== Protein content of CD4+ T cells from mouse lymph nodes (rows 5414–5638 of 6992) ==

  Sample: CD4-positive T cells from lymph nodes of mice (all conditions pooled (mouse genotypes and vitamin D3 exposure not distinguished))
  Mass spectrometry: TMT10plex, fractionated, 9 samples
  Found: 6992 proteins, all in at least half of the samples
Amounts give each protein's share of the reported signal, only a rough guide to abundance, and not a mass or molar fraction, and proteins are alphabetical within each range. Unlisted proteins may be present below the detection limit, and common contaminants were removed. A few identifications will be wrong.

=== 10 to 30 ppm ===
  Mth938 domain-containing protein (Aamdc)
  Acylphosphatase-2 (Acyp2)
  Apoptosis-enhancing nuclease (Aen)
  A kinase anchor protein 11 (Akap11)
  Albumin (Alb)
  Succinate-semialdehyde dehydrogenase, mitochondrial (Aldh5a1)
  Ankyrin repeat domain-containing protein 46 (Ankrd46)
  Ankyrin repeat domain-containing protein 54 (Ankrd54)
  Gamma-secretase subunit APH-1A (Aph1a)
  Aprataxin and PNK-like factor (Aplf)
  Rho guanine nucleotide exchange factor 18 (Arhgef18)
  Arylsulfatase B (Arsb)
  Aspartyl/asparaginyl beta-hydroxylase (Asph)
  Autophagy-related protein 2 homolog A (Atg2a)
  Atrophin-1 (Atn1)
  Phospholipid-transporting ATPase IH (Atp11a)
  BCAS3 microtubule associated cell migration factor (Bcas3)
  B-cell CLL/lymphoma 9 protein (Bcl9)
  Class E basic helix-loop-helix protein 40 (Bhlhe40)
  Biogenesis of lysosome-related organelles complex 1 subunit 5 (Bloc1s5)
  BLOC-1-related complex subunit 7 (Borcs7)
  Fanconi anemia group J protein homolog (Brip1)
  Breast cancer metastasis-suppressor 1-like protein (Brms1l)
  Tyrosine-protein kinase BTK (Btk)
  Caspase activity and apoptosis inhibitor 1 (Caap1)
  Soluble calcium-activated nucleotidase 1 (Cant1)
  E3 ubiquitin-protein ligase Hakai (Cbll1)
  Coiled-coil domain-containing protein 82 (Ccdc82)
  Coiled-coil domain-containing protein 97 (Ccdc97)
  G1/S-specific cyclin-D2 (Ccnd2)
  G1/S-specific cyclin-D3 (Ccnd3)
  Cysteine-rich DPF motif domain-containing protein 1 (Cdpf1)
  Centromere protein I (Cenpi)
  Centromere protein K (Cenpk)
  Centromere protein O (Cenpo)
  Cilia- and flagella-associated protein 298 (Cfap298)
  Cilia- and flagella-associated protein 418 (Cfap418)
  Cofilin-2 (Cfl2)
  Cyclic GMP-AMP synthase (Cgas)
  Coiled-coil-helix-coiled-coil-helix domain-containing protein 2 (Chchd2)
  Choline dehydrogenase, mitochondrial (Chdh)
  E3 ubiquitin-protein ligase CHFR (Chfr)
  Calcium and integrin-binding protein 1 (Cib1)
  Claspin (Clspn)
  Cytochrome c oxidase assembly factor 5 (Coa5)
  Coilin (Coil)
  Cathepsin W (Ctsw)
  mRNA-decapping enzyme 1B (Dcp1b)
  Probable ATP-dependent RNA helicase DHX40 (Dhx40)
  Protein kintoun (Dnaaf2)
  Protein DOP1A (Dop1a)
  2-(3-amino-3-carboxypropyl)histidine synthase subunit 1 (Dph1)
  Protein dpy-30 homolog (Dpy30)
  tRNA-uridine aminocarboxypropyltransferase 1 (Dtwd1)
  tRNA-dihydrouridine(16/17) synthase [NAD(P)(+)]-like (Dus1l)
  ETS-related transcription factor Elf-4 (Elf4)
  EGF domain-specific O-linked N-acetylglucosamine transferase (Eogt)
  Enhancer of polycomb homolog 1 (Epc1)
  Oxaloacetate tautomerase FAHD1, mitochondrial (Fahd1)
  Protein FAM193B (Fam193b)
  Tumor necrosis factor receptor superfamily member 6 (Fas)
  F-box/LRR-repeat protein 8 (Fbxl8)
  F-BAR and double SH3 domains protein 2 (Fchsd2)
  L-fucose kinase (Fcsk)
  Polyphosphoinositide phosphatase (Fig4)
  Forkhead box protein J3 (Foxj3)
  Forkhead box protein N3 (Foxn3)
  tRNA (cytidine(32)/guanosine(34)-2'-O)-methyltransferase (Ftsj1)
  Glycine amidinotransferase, mitochondrial (Gatm)
  GDP-D-glucose phosphorylase 1 (Gdpgp1)
  D-glucuronyl C5-epimerase (Glce)
  Glutaredoxin-related protein 5, mitochondrial (Glrx5)
  N-acetylglucosamine-1-phosphotransferase subunits alpha/beta (Gnptab)
  Golgi membrane protein 1 (Golm1)
  Golgi SNAP receptor complex member 2 (Gosr2)
  Glycerophosphocholine phosphodiesterase GPCPD1 (Gpcpd1)
  N-arachidonyl glycine receptor (Gpr18)
  Golgi pH regulator (Gpr89)
  Protein Aster-A (Gramd1a)
  Protein C10 (Grcc10)
  Maleylacetoacetate isomerase (Gstz1)
  Heparan-alpha-glucosaminide N-acetyltransferase (Hgsnat)
  Adenosine 5'-monophosphoramidase HINT3 (Hint3)
  Intraflagellar transport protein 25 homolog (Ift25)
  Ig lambda-2 chain C region (Iglc2/Iglc3)
  Interleukin-4 receptor subunit alpha (Il4r)
  Integrator complex subunit 15 (Ints15)
  Inositol hexakisphosphate kinase 1 (Ip6k1)
  Interleukin-1 receptor-associated kinase 1 (Irak1)
  E3 ubiquitin-protein ligase Jade-2 (Jade2)
  Junction-mediating and -regulatory protein (Jmy)
  Histone acetyltransferase KAT2A (Kat2a)
  Kinesin-like protein KIF16B (Kif16b)
  Inactive histone-lysine N-methyltransferase 2E (Kmt2e)
  GTPase KRas (Kras)
  Lethal(3)malignant brain tumor-like protein 3 (L3mbtl3)
  Leptin receptor overlapping transcript-like 1 (Leprotl1)
  Lysosomal acid lipase/cholesteryl ester hydrolase (Lipa)
  Volume-regulated anion channel subunit LRRC8A (Lrrc8a)
  U6 snRNA-associated Sm-like protein LSm3 (Lsm3)
  Latexin (Lxn)
  Lysosomal-trafficking regulator (Lyst)
  MAD2L1-binding protein (Mad2l1bp)
  Mitogen-activated protein kinase kinase kinase 1 (Map3k1)
  Mitogen-activated protein kinase kinase kinase 2 (Map3k2)
  Mitogen-activated protein kinase kinase kinase 20 (Map3k20)
  C-Jun-amino-terminal kinase-interacting protein 3 (Mapk8ip3)
  Target of rapamycin complex 2 subunit MAPKAP1 (Mapkap1)
  Protein max (Max)
  Mediator of RNA polymerase II transcription subunit 25 (Med25)
  Mediator of RNA polymerase II transcription subunit 31 (Med31)
  Protein-L-histidine N-pros-methyltransferase (Mettl9)
  MICOS complex subunit MIC13 (Micos13)
  Btk-PH-domain binding protein (Mllt1)
  Myeloid/lymphoid or mixed-lineage leukemia; translocated to, 6 (Mllt6)
  Meiotic nuclear division protein 1 homolog (Mnd1)
  Large ribosomal subunit protein mL42 (Mrpl42)
  Small ribosomal subunit protein uS14m (Mrps14)
  Methenyltetrahydrofolate synthase domain-containing protein (Mthfsd)
  Mevalonate kinase (Mvk)
  Max-interacting protein 1 (Mxi1)
  Neutrophil cytosol factor 4 (Ncf4)
  Neuralized-like protein 4 (Neurl4)
  NF-kappa-B inhibitor alpha (Nfkbia)
  NLR family member X1 (Nlrx1)
  5'-nucleotidase domain containing 2 (Nt5dc2)
  Uridine diphosphate glucose pyrophosphatase NUDT14 (Nudt14)
  U8 snoRNA-decapping enzyme (Nudt16)
  Oxysterol-binding protein-related protein 1 (Osbpl1a)
  tRNA N6-adenosine threonylcarbamoyltransferase, mitochondrial (Osgepl1)
  Oviduct-specific glycoprotein (Ovgp1)
  Serine/threonine-protein kinase PAK 4 (Pak4)
  Protein PALS1 (Pals1)
  InaD-like protein (Patj)
  Programmed cell death protein 2-like (Pdcd2l)
  Protein disulfide-isomerase A5 (Pdia5)
  PDZ domain-containing protein 11 (Pdzd11)
  Period circadian protein homolog 1 (Per1)
  Protein PET100 homolog, mitochondrial (Pet100)
  Phosphatidylinositol 4-kinase type 2-alpha (Pi4k2a)
  GPI alpha-1,4-mannosyltransferase I, stabilizing subunit (Pigx)
  Phosphatidylinositol 4,5-bisphosphate 3-kinase catalytic subunit alpha isoform (Pik3ca)
  1-phosphatidylinositol 4,5-bisphosphate phosphodiesterase beta-2 (Plcb2)
  1-phosphatidylinositol 4,5-bisphosphate phosphodiesterase beta-3 (Plcb3)
  5'-3' exonuclease PLD3 (Pld3)
  Proteolipid protein 2 (Plp2)
  Plastin-3 (Pls3)
  Plexin-A1 (Plxna1)
  POC1 centriolar protein homolog A (Poc1a)
  DNA-directed RNA polymerase III subunit RPC6 (Polr3f)
  DNA-directed RNA polymerase III subunit RPC10 (Polr3k)
  POU domain, class 2, transcription factor 2 (Pou2f2)
  E3 ubiquitin-protein ligase PPP1R11 (Ppp1r11)
  Serine/threonine-protein phosphatase 2A regulatory subunit B'' subunit gamma (Ppp2r3c)
  Lysosomal thioesterase PPT2 (Ppt2)
  Proline-rich protein 11 (Prr11)
  Proline-rich protein 14 (Prr14)
  Focal adhesion kinase 1 (Ptk2)
  UPF0690 protein C1orf52 homolog (Q9CWU4)
  R3H domain-containing protein 4 (R3hdm4)
  Ras-related protein Rab-6B (Rab6b)
  DNA-binding protein Rfx5 (Rfx5)
  E3 ubiquitin-protein ligase RNF13 (Rnf13)
  Reactive oxygen species modulator 1 (Romo1)
  Ribonuclease P protein subunit p25-like protein (Rpp25l)
  Protein S100-A6 (S100a6)
  Small COPII coat GTPase SAR1A (Sar1a)
  Secernin-2 (Scrn2)
  Protein-associating with the carboxyl-terminal domain of ezrin (Scyl3)
  Syndecan-4 (Sdc4)
  N-lysine methyltransferase SETD6 (Setd6)
  Histone-lysine N-methyltransferase SETD7 (Setd7)
  Sigma non-opioid intracellular receptor 1 (Sigmar1)
  Solute carrier family 15 member 4 (Slc15a4)
  Mitochondrial adenyl nucleotide antiporter SLC25A25 (Slc25a25)
  Adenosine 3'-phospho 5'-phosphosulfate transporter 1 (Slc35b2)
  Solute carrier family 37 (Glucose-6-phosphate transporter), member 4 (Slc37a4)
  Solute carrier organic anion transporter family member 4A1 (Slco4a1)
  Schlafen family member 2 (Slfn2)
  Sorting nexin-17 (Snx17)
  Cytospin-B (Specc1)
  Spindle and centriole-associated protein 1 (Spice1)
  Microtubule nucleation factor SSNA1 (Ssna1)
  Serine/threonine-protein kinase 38-like (Stk38l)
  SURP and G-patch domain-containing protein 2 (Sugp2)
  DNA repair protein SWI5 homolog (Swi5)
  Nesprin-2 (Syne2)
  Transcriptional adapter 1 (Tada1)
  Transcription elongation factor A N-terminal and central domain-containing protein 2 (Tceanc2)
  Methylcytosine dioxygenase TET3 (Tet3)
  Transcription factor Dp-1 (Tfdp1)
  Thyroglobulin (Tg)
  U6 snRNA (guanine-N(2))-methyltransferase THUMPD2 (Thumpd2)
  Trimeric intracellular cation channel type B (Tmem38b)
  Transmembrane protein with metallophosphoesterase domain (Tmppe)
  Tumor necrosis factor receptor superfamily member 26 (Tnfrsf26)
  Tumor necrosis factor ligand superfamily member 11 (Tnfsf11)
  Traf2 and NCK-interacting protein kinase (Tnik)
  Torsin-1A-interacting protein 2 (Tor1aip2)
  Torsin-2A (Tor2a)
  TNF receptor-associated factor 4 (Traf4)
  Trafficking protein particle complex subunit 1 (Trappc1)
  E3 ubiquitin-protein ligase TRIM41 (Trim41)
  Tripartite motif-containing protein 59 (Trim59)
  E3 ubiquitin-protein ligase TRIM65 (Trim65)
  tRNA selenocysteine 1-associated protein 1 (Trnau1ap)
  tRNA-splicing endonuclease subunit Sen54 (Tsen54)
  Thiosulfate sulfurtransferase/rhodanese-like domain-containing protein 2 (Tstd2)
  Thiosulfate sulfurtransferase/rhodanese-like domain-containing protein 3 (Tstd3)
  TELO2-interacting protein 1 homolog (Tti1)
  Gamma-tubulin complex component 6 (Tubgcp6)
  Thioredoxin reductase 3 (Txnrd3)
  Ubiquitin-conjugating enzyme E2 B (Ube2b)
  Vacuole membrane protein 1 (Vmp1)
  Vacuolar protein sorting-associated protein 8 homolog (Vps8)
  Tryptophan--tRNA ligase, mitochondrial (Wars2)
  Bifunctional 3'-5' exonuclease/ATP-dependent helicase WRN (Wrn)
  DNA repair protein complementing XP-C cells homolog (Xpc)
  Protein yippee-like 5 (Ypel5)
  Transcriptional regulator Kaiso (Zbtb33)
  rRNA N(6)-adenosine-methyltransferase ZCCHC4 (Zcchc4)
  Zinc finger homeobox protein 3 (Zfhx3)
  Zinc finger protein 131 (Znf131)
  Zinc finger protein 668 (Znf668)
  Zinc finger protein 771 (Znf771)